## Homo sapiens Tectonin beta-propeller repeat-containing protein 1 (TECPR1) [Q7Z6L1]

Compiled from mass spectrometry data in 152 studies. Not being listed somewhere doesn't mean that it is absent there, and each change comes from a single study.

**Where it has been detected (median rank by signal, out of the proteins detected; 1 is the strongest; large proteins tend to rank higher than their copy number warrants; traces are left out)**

  COR-L24 cells [rank 1900 of 8500 (1 study)]
  prefrontal cortex [rank 2000 of 8500 (1 study)]
  saliva [rank 700 of 1000 (1 study)]
  naive T cells [rank 1600 of 5400 (1 study)]
  memory T cells [rank 1700 of 5500 (1 study)]
  AsPC-1 cells [rank 1800 of 5300 (2 studies, 850 to 2700)]
  D283 Med cells [rank 2800 of 9600 (1 study)]
  neutrophils [rank 1600 of 2900 (1 study)]
  soleus muscle [rank 2200 of 5800 (1 study)]
  RC-K8 cells [rank 2600 of 7800 (1 study)]
  brain [rank 2400 of 6300 (1 study)]
  CA1 region of hippocampus [rank 2300 of 5300 (1 study)]
  hCMEC/D3 cells [rank 1800 of 3200 (1 study)]
  cortical organoids [rank 2500 of 5400 (2 studies, 2300 to 2700)]
  perirhinal cortex [rank 2400 of 4900 (1 study)]
  peripheral blood mononuclear cells [rank 2700 of 5900 (3 studies, 2300 to 3200)]
  prostate cancer organoids [rank 3000 of 7100 (1 study)]
  NCI-H929 cells [rank 3300 of 8500 (1 study)]
  conventional CD4+ T cells [rank 2000 of 3000 (1 study)]
  Ramos cells [rank 3000 of 6800 (1 study)]
  sperm [rank 3000 of 6800 (2 studies, 1400 to 4600)]
  cerebral cortex [rank 2700 of 5600 (3 studies, 2100 to 3600)]
  blood neutrophils [rank 2600 of 5000 (1 study)]
  regulatory T cells [rank 2100 of 3100 (1 study)]
  hippocampus [rank 2500 of 4200 (3 studies, 2400 to 2600)]
  CD4+CCR6+ T cells [rank 2700 of 5000 (1 study)]
  premotor cortex [rank 2400 of 3700 (1 study)]
  iPSC-derived neurons [rank 3400 of 7500 (4 studies, 2100 to 4500)]
  entorhinal cortex [rank 2800 of 4800 (1 study)]
  IMR-90 cells [rank 3800 of 8500 (1 study)]
  iPSC-derived cortical neurons [rank 2800 of 4600 (1 study)]
  iPSC-derived macrophages [rank 4000 of 9100 (1 study)]
  white matter [rank 3500 of 6900 (1 study)]
  HAP1 cells [rank 3800 of 7900 (2 studies, 2400 to 5100)]
  induced neurons [rank 3800 of 7600 (3 studies, 3500 to 4300)]
  kidney endothelial cells [rank 4100 of 8500 (1 study)]
  temporal cortex [rank 3100 of 4800 (2 studies, 2700 to 3400)]
  lung endothelial cells [rank 4100 of 8500 (1 study)]
  HUVEC [rank 3900 of 7300 (2 studies, 3400 to 4300)]
  brain endothelial cells [rank 4200 of 8500 (1 study)]
  T2 cells [rank 3200 of 4700 (1 study)]
  NB1 cells [rank 4200 of 8300 (2 studies, 3100 to 5400)]
  Jurkat cells [rank 4100 of 7700 (3 studies, 3800 to 6200)]
  cardiac endothelial cells [rank 4300 of 8400 (1 study)]
  MD55A3 cells [rank 4200 of 7700 (1 study)]
  liver sinusoidal endothelial cells [rank 4000 of 6800 (1 study)]
  renal proximal tubular epithelial cells (Homo sapiens with BK polyomavirus) [rank 3900 of 6400 (1 study)]
  aortic endothelial cells [rank 4500 of 8600 (1 study)]
  iPSC-derived neural cells [rank 4500 of 8300 (1 study)]
  lentoid bodies [rank 4600 of 8700 (1 study)]
  umbilical vein endothelial cells [rank 4000 of 6500 (1 study)]
  dermal microvascular endothelial cells [rank 4000 of 6500 (1 study)]
  MM.1S cells [rank 4600 of 8300 (1 study)]
  renal proximal tubular epithelial cells [rank 4000 of 6400 (1 study)]
  telencephalic organoids [rank 3900 of 5900 (1 study)]
  pleura [rank 3800 of 5500 (1 study)]
  iPSC-derived microglia [rank 4200 of 6700 (2 studies, 4100 to 4300)]
  iPSC-derived dopaminergic neurons [rank 4800 of 8800 (1 study)]
  monocyte-derived macrophages [rank 3900 of 5700 (1 study)]
  liver endothelial cells [rank 4700 of 8400 (1 study)]
  Ewing sarcoma cells [rank 4400 of 7300 (1 study)]
  hippocampal graft (Homo sapiens with Mus musculus) [rank 4600 of 7600 (1 study)]
  intestinal organoid monolayers (Homo sapiens with microbial community) [rank 4200 of 6300 (1 study)]
  pancreatic tumor [rank 4800 of 8200 (2 studies, 4300 to 5200)]
  lung [rank 5200 of 9800 (2 studies, 4800 to 5700)]
  A-498 cells [rank 4600 of 7400 (1 study)]
  differentiated neural progenitor cells [rank 4100 of 5900 (1 study)]
  T-REx-293 cells [rank 5100 of 8900 (1 study)]
  pancreatic neuroendocrine neoplasm [rank 4500 of 7000 (1 study)]
  pancreatic islets [rank 4500 of 6900 (1 study)]
  placenta barrier model [rank 4600 of 7000 (1 study)]
  cerebral organoids [rank 4500 of 6900 (2 studies, 4100 to 4900)]
  synovial membrane [rank 4600 of 7000 (1 study)]
  JJN-3 cells [rank 5100 of 8400 (1 study)]
  iPSC-derived endothelial cells [rank 4500 of 6700 (1 study)]
  MDA-MB-231 cells [rank 5400 of 9500 (2 studies, 4100 to 6600)]
  medulloblastoma [rank 4800 of 7700 (2 studies, 4600 to 5100)]
  mammary xenograft tumor (Homo sapiens with Mus musculus) [rank 5000 of 8300 (1 study)]
  U937 cells [rank 4700 of 7300 (1 study)]
  AML cells [rank 4500 of 6600 (1 study)]
  OCI-Ly1 cells [rank 5000 of 7900 (1 study)]
  CD34+ hematopoietic stem/progenitor cells [rank 4700 of 7000 (1 study)]
  medulloblastoma tumor [rank 5200 of 8300 (1 study)]
  SK-MEL-28 cells [rank 5900 of 11000 (1 study)]
  SH-SY5Y cells [rank 5300 of 8700 (7 studies, 4300 to 5800)]
  iPSC-derived neuronal cells [rank 5000 of 7600 (1 study)]
  Merkel cell carcinoma xenograft tumor (Homo sapiens with Mus musculus) [rank 5900 of 11000 (1 study)]
  jejunal enteroids [rank 4700 of 6700 (1 study)]
  HFFF-TERT fibroblasts [rank 4800 of 7000 (1 study)]
  cultured cancer cells [rank 5300 of 8300 (1 study)]
  blood outgrowth endothelial cells [rank 5300 of 8300 (1 study)]
  melanoma cells [rank 5000 of 7400 (1 study)]
  microglia [rank 5000 of 7200 (1 study)]
  HT-29 cells [rank 5600 of 9100 (3 studies, 4300 to 5900)]
  HMy2.C1R cells [rank 5200 of 7700 (1 study)]
  A549 cells (Homo sapiens with Influenza A virus) [rank 5500 of 8600 (1 study)]
  endothelial colony forming cells [rank 5600 of 8300 (1 study)]
  SW480 cells [rank 5600 of 8200 (2 studies, 5500 to 5600)]
  U2OS cells [rank 5700 of 8700 (1 study)]
  MAST109 cells [rank 5700 of 8700 (1 study)]
  HFFF-TERT fibroblasts (Homo sapiens with Human betaherpesvirus 5) [rank 5400 of 7800 (1 study)]
  SW1463 cells [rank 5700 of 8600 (1 study)]
  HEK293T cells [rank 5600 of 8100 (1 study)]
  PC-3 cells [rank 6000 of 9000 (1 study)]
  Mast97 cells [rank 5900 of 8700 (1 study)]
  KCNR cells [rank 6000 of 8700 (1 study)]
  kidney tubular epithelial cells [rank 6300 of 9200 (1 study)]
  Huh7 cells [rank 7300 of 11000 (1 study)]
  HCT116 cells [rank 7500 of 11000 (1 study)]

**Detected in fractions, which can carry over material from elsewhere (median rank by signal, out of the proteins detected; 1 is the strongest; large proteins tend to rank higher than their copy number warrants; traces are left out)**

  angular gyrus, sarkosyl-insoluble fraction [rank 690 of 7500 (1 study)]
  seminal plasma, extracellular vesicles [rank 540 of 2200 (1 study)]

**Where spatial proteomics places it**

  cytosol [HEK293 cells]

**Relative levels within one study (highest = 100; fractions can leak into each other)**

  SK-BR-3 cells 100, HCC70 cells 65, HCC1569 cells 58, HCC1187 cells 49, down to HCC1954 cells 37
  HCC1419 cells 100, MDA-MB-157 cells 73, T47D cells 66, MCF7 cells 65, down to SUM149PT cells 41
  COG-LL-394h cells 100, COG-LL-355h cells 97, TALL-104 cells 90, MOLT-14 cells 80, down to MHH-CALL-2 cells 27
  COR-L24 cells 100, TT cells 3
  HUVEC 100, iPSC-derived endothelial cells 42, induced pluripotent stem cells 16
  AsPC-1 cells 100, SW1990 cells 1, MIA PaCa-2 cells 1, PANC-1 cells 1, down to HPAC cells 1

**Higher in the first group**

  primary normal human bronchial epithelial cells (NHBE) grown in culture | DZNep vs vehicle, mock-infected | 1.5× (n=6)
  10-week cortical organoids differentiated from human induced pluripotent stem cells vs human induced pluripotent stem cells (UCLiOO017-A-1 line) | cortical organoids (IDMA medium) vs undifferentiated iPSCs | quantified only in IDMA organoid (n=3)
  10-week cortical organoids differentiated from human induced pluripotent stem cells vs human induced pluripotent stem cells (UCLiOO017-A-1 line) | cortical organoids (BrainPhys medium) vs undifferentiated iPSCs | quantified only in BrainPhys organoid (n=3)
  embryoid bodies differentiated from human hi12 iPSCs vs human hi12 induced pluripotent stem cells | embryoid bodies vs iPSCs | 1.9× (n=3)
  embryoid bodies differentiated from human H9 embryonic stem cells vs human H9 embryonic stem cells | embryoid body differentiation vs undifferentiated stem cells | 1.5× (n=3)
  embryoid bodies differentiated from human HS980 embryonic stem cells vs human HS980 embryonic stem cells | embryoid body differentiation vs undifferentiated stem cells | 1.6× (n=3)
  patient-derived GNS166 glioma stem cells cultured as adherent neural stem cell cultures | 5 µM FRB44 vs untreated | 1.5× (n=4)
  human HCC827 lung adenocarcinoma cells | gefitinib-resistant HCC827/GR vs parental HCC827 | 3.2× (n=3)
  induced hepatocytes differentiated from human iPSCs in culture vs human induced pluripotent stem cells | induced hepatocytes vs iPSCs, both control | quantified only in iHep control (n=5)
  H9 human embryonic stem cells differentiating into induced neurons by NGN2 induction | day 1 vs day 0 of neuronal differentiation | 2× (n=2)
  H9 human embryonic stem cells differentiating into induced neurons by NGN2 induction | day 2 vs day 0 of neuronal differentiation | 3.5× (n=2)
  H9 human embryonic stem cells differentiating into induced neurons by NGN2 induction | day 4 vs day 0 of neuronal differentiation | 3.6× (n=2)
  H9 human embryonic stem cells differentiating into induced neurons by NGN2 induction | day 6 vs day 0 of neuronal differentiation | 3.1× (n=2); this study has 3 more such comparisons
  human iPSC-derived cells carrying doxycycline-inducible NGN2, cultured feeder-free | day 7 of neuronal induction vs undifferentiated iPSCs | quantified only in Day 7 neurons (n=3)
  human iPSC-derived cells carrying doxycycline-inducible NGN2, cultured feeder-free | day 14 of neuronal induction vs undifferentiated iPSCs | quantified only in Day 14 neurons (n=3)
  human iPSC-derived cardiomyocytes | day 60 vs day 5 of maturation, cTnC D65A mutant | 8.8× (n=3)
  human iPSC-derived endothelial cells vs human induced pluripotent stem cells | iPSC-derived endothelial cells (day 21) vs undifferentiated iPSCs | 2.8× (n=3)
  human induced pluripotent stem cells differentiated into keratinocytes in culture | day 17 of differentiation vs day 0 | 1.7× (n=5)
  human KOLF2.1J iPSCs differentiated into neurons in culture | day 3 of neuronal differentiation vs undifferentiated iPSCs | 12× (n=5)
  human KOLF2.1J iPSCs differentiated into neurons in culture | day 7 of neuronal differentiation vs undifferentiated iPSCs | 13× (n=5)
  human KOLF2.1J iPSCs differentiated into neurons in culture | day 10 of neuronal differentiation vs undifferentiated iPSCs | 12× (n=5)
  human KOLF2.1J iPSCs differentiated into neurons in culture | day 14 of neuronal differentiation vs undifferentiated iPSCs | 11× (n=5); this study has 2 more such comparisons
  human NGN3-inducible iPSC-derived neurons (NGN3m line) differentiated in culture | day 5 vs day 3 of doxycycline-induced NGN3 differentiation | quantified only in Day 5 (n=3)
  immortalized human KM155C25 skeletal muscle satellite cells | differentiation day 4 (96 h) vs proliferating myoblasts (day -1) | 1.3× (n=3)
  liver tissue from patients with hepatocellular carcinoma | hepatocellular carcinoma tumor vs adjacent non-tumor tissue | 2.1× (n=124)
  human LUHMES cells differentiated towards neurons in culture | day 15 of differentiation vs day 0, wild type | 4.2× (n=3)
  extracellular vesicles secreted by human MOLM-14 acute myeloid leukemia cells | 100 nM crenolanib vs DMSO control | 1.5× (n=3)
  human pancreatic ductal adenocarcinoma cells | JWJ-01-306 (5 days) vs DMSO | 1.6× (n=3)
  human ReNcell neural stem cells differentiated into neurons | day 8 vs day 0 of neuronal induction, 2D culture | 2.1× (n=2)
  human ReNcell neural stem cells differentiated into neurons | day 18 vs day 0 of neuronal induction, 2D culture | 2× (n=2)
  human ReNcell neural stem cells differentiated into neurons | day 8 vs day 0 of neuronal induction, 3D culture | 1.5× (n=2)
  human ReNcell neural stem cells differentiated into neurons | day 18 vs day 0 of neuronal induction, 3D culture | 1.8× (n=2)
  human SH-SY5Y neuroblastoma cells | differentiated vs undifferentiated, wild type | 1.8× (n=3)
  human SH-SY5Y neuroblastoma cells | retinoic acid in 10% FBS for 6 days vs undifferentiated | 1.5× (n=3)
  human SH-SY5Y neuroblastoma cells | differentiation for 10 days vs undifferentiated, wild type | 1.7× (n=3)

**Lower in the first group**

  human ASC/TERT1 adipose-derived mesenchymal stem cells carrying an empty vector | osteogenic induction for 14 days vs growth medium (day 0), mock control cells | 1.8× (n=3)
  primary B cells isolated from human peripheral blood and cultured | EBV infection (2 days) vs uninfected | 2.2× (n=3)
  primary B cells isolated from human peripheral blood and cultured | EBV infection (4 days) vs uninfected | 5.3× (n=3)
  primary B cells isolated from human peripheral blood and cultured | EBV infection (7 days) vs uninfected | 5.7× (n=3)
  primary B cells isolated from human peripheral blood and cultured | EBV infection (14 days) vs uninfected | 4.6× (n=3)
  primary B cells isolated from human peripheral blood and cultured | EBV infection (28 days) vs uninfected | 3.8× (n=3)
  cultured human cells | FBL knockdown vs scrambled control, 48 h | 1.4× (n=3)
  adipocytes differentiated in culture from stromal vascular fraction cells of human subcutaneous adipose tissue | rosiglitazone vs solvent control | 1.9× (n=7)
  frontal cortex tissue homogenates from human donors | cerebral amyloid angiopathy vs non-demented controls (Braak 0-3) | 1.6× (n=5)
  human HEK293T cells | chronic heat stress 39 °C for 1 day vs 37 °C, wild type | 1.5× (n=3)
  human HMC3 microglial cells | narciclasine (24 h) vs DMSO | 2.3× (n=3)
  proliferative early-passage human IMR90 lung fibroblasts | DMAG-17 (3 days) vs untreated | 2× (n=3)
  human Ff-I01 iPSCs differentiated into hepatocyte-like cells in 2D culture | day 7 of differentiation vs day 0 iPSCs | 3.3× (n=3)
  human Ff-I01 iPSCs differentiated into hepatocyte-like cells in 2D culture | day 9 of differentiation vs day 0 iPSCs | 2.5× (n=3)
  human K029A melanoma cells | chronic BRAF-inhibitor resistant vs parental, both DMSO-treated | 1.5× (n=3)
  human K562 chronic myeloid leukemia cells and their imatinib-resistant derivative ImR | imatinib-resistant ImR vs parental K562, both drug-free | 1.8× (n=4)
  human induced pluripotent stem cell-derived retinal pigment epithelium monolayers | 12 h after enzymatic dissociation vs undissociated monolayer | 1.4× (n=3)
  human induced pluripotent stem cell-derived retinal pigment epithelium monolayers | 48 h after enzymatic dissociation vs undissociated monolayer | 1.8× (n=3)
  retinoic acid-differentiated human SH-SY5Y neuroblastoma cells | BCH-HSP-C01 vs DMSO vehicle, in AP4B1 wild type cells | 1.8× (n=6)
  human UM-Chor1 chordoma cells expressing Cas9 | TBXT-inhibiting DARPin D4 vs control DARPin E3_5, both with IGFBP3 knockout | 1.5× (n=3)

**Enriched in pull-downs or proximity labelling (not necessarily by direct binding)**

  streptavidin pull-downs of APEX2-labelled proteins from human HEK293T cells expressing APEX2 fusion constructs | wild-type ZFP36L1-APEX2 pull-down vs GFP-APEX2 control | 3.2× (n=3)

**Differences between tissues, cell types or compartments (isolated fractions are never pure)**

  Homo sapiens | blood outgrowth endothelial cells vs umbilical vein endothelial cells, both untreated | 1.6× lower (n=3)
  Homo sapiens CD4+ T cells | nucleus vs cytosol, resting cells | 3.8× lower (n=3)
  Homo sapiens CD4+ T cells | membrane/organelle fraction vs cytosol, resting cells | 2.9× lower (n=3)
  Homo sapiens | HUVECs vs iPSCs | 5.7× higher (n=3)